Homo sapiens ANAPC16 (Anaphase-promoting complex subunit 16) [Q96DE5]

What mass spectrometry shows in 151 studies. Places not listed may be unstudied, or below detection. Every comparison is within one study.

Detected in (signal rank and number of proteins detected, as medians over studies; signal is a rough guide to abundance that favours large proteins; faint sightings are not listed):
vertebra: no. 450 of 5700 (1 study)
pelvis bone marrow: no. 1500 of 5500 (1 study)
vertebra bone marrow: no. 1600 of 5400 (1 study)
colon cancer cells: no. 2400 of 6100 (1 study)
iPSC-derived macrophages: no. 3300 of 9100 (1 study)
SK-N-BE(2)-C cells: no. 2500 of 4700 (1 study)
colon organoids: no. 3000 of 6800 (1 study)
Jurkat cells: no. 3400 of 8400 (3 studies, 1500 to 5900)
HaCaT cells (Homo sapiens with Human alphaherpesvirus 1): no. 3000 of 6600 (1 study)
Flp-In 293 cells: no. 3400 of 7700 (1 study)
iPSC-derived cardiomyocytes: no. 3600 of 8800 (2 studies, 2600 to 4700)
MelJuSo cells: no. 3300 of 6700 (1 study)
BeWo b30 cells: no. 2400 of 3400 (1 study)
OV81.2 cells: no. 3500 of 7200 (1 study)
OV231 cells: no. 3600 of 7200 (1 study)
A549 cells (Homo sapiens with Severe acute respiratory syndrome coronavirus 2): no. 2900 of 4500 (1 study)
OVCAR-3 cells: no. 3800 of 7300 (1 study)
PEO1 cells: no. 3500 of 6300 (1 study)
HFFF-TERT fibroblasts (Homo sapiens with human cytomegalovirus): no. 3400 of 5800 (1 study)
TIG-3 cells: no. 3700 of 6700 (1 study)
U2OS cells: no. 4200 of 8300 (4 studies, 3200 to 5700)
LNCaP cells: no. 4300 of 8800 (1 study)
MEG-01 cells: no. 4000 of 7400 (1 study)
dermal microvascular endothelial cells: no. 3700 of 6500 (1 study)
HCT116 cells: no. 4200 of 8300 (5 studies, 3600 to 5300)
HEK293T cells: no. 4000 of 7300 (12 studies, middle half 2900 to 4500)
SW620 cells: no. 3900 of 7200 (1 study)
HaCaT cells: no. 4200 of 8100 (2 studies, 3100 to 5300)
T-REx-293 cells: no. 4400 of 8900 (1 study)
A549 cells (Homo sapiens with Human adenovirus C serotype 5): no. 3500 of 5600 (1 study)
HAP1 cells: no. 4300 of 8100 (4 studies, 2500 to 5900)
A549 cells: no. 4100 of 7300 (7 studies, 2800 to 5600)
MOLT-4 cells: no. 3600 of 5600 (2 studies, 3300 to 3800)
MDA-MB-231 cells: no. 3800 of 6400 (4 studies, 3200 to 4500)
A2780 cells: no. 4200 of 7600 (2 studies, 3500 to 5000)
HEK293 cells: no. 4200 of 7300 (12 studies, middle half 3900 to 4400)
PC-3 cells: no. 4500 of 8300 (2 studies, 4200 to 4800)
Huh7 cells: no. 4300 of 7700 (2 studies, 4000 to 4700)
mobilized peripheral blood CD34+ cells: no. 4600 of 8300 (1 study)
HUVEC: no. 4700 of 8900 (2 studies, 4000 to 5400)
HEK293 Flp-In cells: no. 4700 of 8400 (1 study)
DLD-1 cells: no. 5000 of 9300 (2 studies, 4000 to 6000)
293T cells: no. 4500 of 7600 (1 study)
A549 cells (Homo sapiens with Simian adenovirus Y25 with Severe acute respiratory syndrome coronavirus 2): no. 4200 of 6400 (1 study)
K562 cells: no. 4400 of 7000 (8 studies, middle half 3600 to 4800)
luminal progenitor cells: no. 4000 of 5800 (1 study)
THP-1 cells: no. 4200 of 6400 (1 study)
A431 cells: no. 4100 of 6200 (2 studies, 3000 to 5300)
RC-K8 cells: no. 4700 of 7800 (1 study)
293T cells (Homo sapiens with Severe acute respiratory syndrome coronavirus 2): no. 4600 of 7600 (1 study)
NCI-H1568 cells: no. 4500 of 7200 (1 study)
LM2 cells: no. 4500 of 7100 (1 study)
OCI-Ly1 cells: no. 4800 of 7900 (1 study)
KYSE-270 cells: no. 4900 of 8300 (1 study)
cancer cell lines: no. 4600 of 7300 (1 study)
A375 cells: no. 4800 of 7900 (2 studies, 4500 to 5100)
MCF7 cells: no. 5000 of 8400 (2 studies, 4500 to 5500)
HMC3 cells: no. 4900 of 8100 (2 studies, 4700 to 5100)
PANC-1 cells: no. 5000 of 8200 (2 studies, 4300 to 5700)
fibroblasts: no. 4900 of 7600 (1 study)
RKO cells: no. 4700 of 7000 (1 study)
CD4+ T cells: no. 4900 of 7700 (1 study)
aortic endothelial cells: no. 5300 of 8600 (1 study)
QBI-293 cells: no. 4700 of 7000 (1 study)
HepG2 cells: no. 5200 of 8200 (4 studies, 4000 to 5900)
leukemic stem/progenitor cells: no. 5100 of 7800 (1 study)
PSN1 cells: no. 5500 of 8900 (1 study)
induced pluripotent stem cells: no. 5200 of 7800 (5 studies, 4900 to 5800)
prostate cancer cells: no. 5800 of 9600 (1 study)
kidney endothelial cells: no. 5400 of 8500 (1 study)
endothelial colony forming cells: no. 5400 of 8300 (1 study)
LP-1 cells: no. 5300 of 8100 (1 study)
JJN-3 cells: no. 5400 of 8400 (1 study)
brain endothelial cells: no. 5500 of 8500 (1 study)
lung endothelial cells: no. 5500 of 8500 (1 study)
SH-SY5Y cells: no. 5400 of 8200 (4 studies, 3100 to 6200)
Merkel cell carcinoma xenograft tumor (Homo sapiens with Mus musculus): no. 6200 of 11000 (1 study)
HT-29 cells: no. 5700 of 9100 (3 studies, 4400 to 6000)
SW480 cells: no. 5700 of 8800 (2 studies, 5300 to 6000)
MIA PaCa-2 cells: no. 5600 of 8600 (1 study)
liver endothelial cells: no. 5600 of 8400 (1 study)
OPM-2 cells: no. 5500 of 8100 (1 study)
LPS141 cells: no. 5600 of 8200 (1 study)
medulloblastoma: no. 5600 of 8200 (1 study)
cardiac endothelial cells: no. 5700 of 8400 (1 study)
medulloblastoma tumor: no. 5700 of 8300 (1 study)
ovarian tumor: no. 6000 of 8900 (1 study)
colorectal tumor: no. 6500 of 10000 (1 study)

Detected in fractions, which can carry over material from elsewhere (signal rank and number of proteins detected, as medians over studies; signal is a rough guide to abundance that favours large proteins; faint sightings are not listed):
foreskin fibroblasts, nucleus: no. 1000 of 4500 (1 study)

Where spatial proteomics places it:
nucleus: NCI-H1568 cells, NCI-H1975 cells, NCI-H2009 cells, NCI-H727 cells, HEK293 cells

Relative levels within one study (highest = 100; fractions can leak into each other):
haematopoietic and lymphoid cancer cell lines 100, autonomic ganglia cancer cell lines 91, esophagus cancer cell lines 79, bone cancer cell lines 73, down to pleura cancer cell lines 39
SNU-387 cells 100, HLE cells 94, PH5CH hepatocytes 77, HuH-6 cells 67, down to PLC/PRF/5 cells 28
SNU-387 cells 100, HLE cells 95, PH5CH cells 77, Huh-6 cells 68, down to PLC/PRF/5 cells 28
fractions of MDA-MB-231 cells: large extracellular vesicles 100, small extracellular vesicles 6, motile vesicles 2, blebbisomes 2

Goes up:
BRAF-inhibitor-resistant human A375R melanoma cells selected with PLX4032 vs human A375 melanoma cells | BRAF-inhibitor-resistant A375R vs parental A375, both DMSO-treated | 1.7x (n=4)
cytosolic fraction of human HEK293 cells | MG132 vs untreated, in wild type | 2x (n=3)
human HFFF-TERT fibroblasts | MG132 (from 2 h after infection) vs no MG132, in vaccinia virus infection at 12 h | 1.5x (n=3)
human Jurkat T cells | activation for 18 h vs unstimulated | 1.6x (n=3)
human OPM2 multiple myeloma cells | 3 nM carfilzomib (16 h) vs DMSO | 1.8x (n=3)

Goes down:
human 22Rv1 prostate cancer cells vs human RWPE-1 benign prostate epithelial cells | 22Rv1 prostate cancer cells vs benign RWPE-1 cells, both in MEM | 1.7x (n=3)
human CD4+ T cells infected in vitro with wild-type HIV-1 | tazemetostat vs DMSO, wild-type HIV-1 infection | 2.1x (n=6)
cultured human cells | covalent PIN1 inhibitor CL71 vs DMSO | 1.3x (n=2)
human HCT116 cells | indisulam (24 h) vs DMSO | 1.9x (n=6)
human HEK293 wild-type cells | hypoxia (1% O2, 1 week) vs normoxia (21% O2) | 1.5x (n=3)
human HEK293T cells | DMAC1 knockout vs wild type | 1.6x (n=3)
human HEK293T cells | ATP5PD knockout vs wild type | 1.7x (n=3)
NP-40-soluble fraction of human IMR90 lung fibroblasts | replicative senescent vs proliferative | 1.7x (n=4)
proliferative early-passage human IMR90 lung fibroblasts | Inflachromene (5 days) vs untreated | 1.8x (n=3)
H9 human embryonic stem cells differentiating into induced neurons by NGN2 induction | day 10 vs day 0 of neuronal differentiation | 1.4x (n=2)
H9 human embryonic stem cells differentiating into induced neurons by NGN2 induction | day 12 vs day 0 of neuronal differentiation | 1.5x (n=2)
human Ff-I01 iPSCs differentiated into hepatocyte-like cells in 2D culture | day 7 of differentiation vs day 0 iPSCs | 1.7x (n=3)
human Ff-I01 iPSCs differentiated into hepatocyte-like cells in 2D culture | day 9 of differentiation vs day 0 iPSCs | 1.7x (n=3)
human Ff-I01 iPSCs differentiated into hepatocyte-like cells in 2D culture | day 11 of differentiation vs day 0 iPSCs | 1.6x (n=3)
human Ff-I01 iPSCs differentiated into hepatocyte-like cells in 2D culture | day 13 of differentiation vs day 0 iPSCs | 2x (n=3); this study has 2 more such comparisons
human MCF7 breast cancer cells | long-term estrogen-deprived (LTED) cells in their own estrogen-free medium vs parental cells in normal medium | 1.7x (n=3)
human OCI-Ly18 diffuse large B cell lymphoma cells | DOT1L inhibitor plus EZH2 inhibitor vs DMSO | 1.6x (n=4)
human PC3 cells | compound T (48 h) vs DMSO | 1.9x (n=3)
human PSN1 pancreatic cancer cells | JNJ-64619178 plus indisulam (96 h) vs DMSO | 1.5x (n=8)
human SH-SY5Y neuroblastoma cells | retinoic acid then retinoic acid plus TPA in 10% FBS for 6 days vs undifferentiated | 1.6x (n=3)
human SW1222 colorectal cancer cells | acidic pH 6.4 vs pH 7.4, both in hypoxia | 2.3x (n=3)
human SW620 colorectal adenocarcinoma cells | Pladienolide B (1.5 nM, 48 h) vs untreated | 1.3x (n=3)
human U251 glioblastoma cells under continuous temozolomide treatment | temozolomide for 6 days vs untreated | 1.7x (n=5)
human U251 glioblastoma cells under continuous temozolomide treatment | temozolomide for 10 days vs untreated | 1.5x (n=5)

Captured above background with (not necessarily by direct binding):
PhastID proximity-labeling streptavidin pull-downs from human A549 cells | wild-type KRAS PhastID pull-down vs no-bait control | 15x (n=3)
PhastID proximity-labeling streptavidin pull-downs from human A549 cells | KRAS G12C PhastID pull-down vs no-bait control | 20x (n=3)
Strep-Tactin pull-downs from human HEK293T cell lysate | H1.2 pull-down vs empty beads | 37x (n=3)
streptavidin-bead pull-downs from human HEK293T cell lysate | nucleosome pull-down vs empty beads | quantified only in nucleosome (n=3)
streptavidin-bead pull-downs from human HEK293T cell lysate | chromatosome (unmodified H1.2) pull-down vs empty beads | quantified only in chromatosome unmodified (n=3)
anti-FLAG pull-downs from human U2OS cells overexpressing N-terminally FLAG-tagged constructs | FLAG-MRG15 wild type pull-down vs empty vector, no UV | quantified only in WT no UV (n=2)
anti-FLAG pull-downs from human U2OS cells overexpressing N-terminally FLAG-tagged constructs | FLAG-MRG15 wild type pull-down vs empty vector, 1 h after UV | quantified only in WT UV (n=2)
anti-RPA70 immunoprecipitates from FACS-sorted G1-phase human U-2 OS FUCCI cells vs anti-IgG control immunoprecipitates from FACS-sorted G1-phase human U-2 OS FUCCI cells | RPA70 pull-down vs IgG control | quantified only in RPA70 IP (n=4)

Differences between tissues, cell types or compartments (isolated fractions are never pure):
Homo sapiens CD4+ T cells | membrane/organelle fraction vs cytosol, resting cells | 3.4x lower (n=3)
Homo sapiens foreskin fibroblasts | nuclear vs cytoplasmic fraction, mock-infected | quantified only in Nucleus mock (n=3)
Homo sapiens | HepG2 cells vs PH5CH hepatocytes | 2.2x lower (n=3)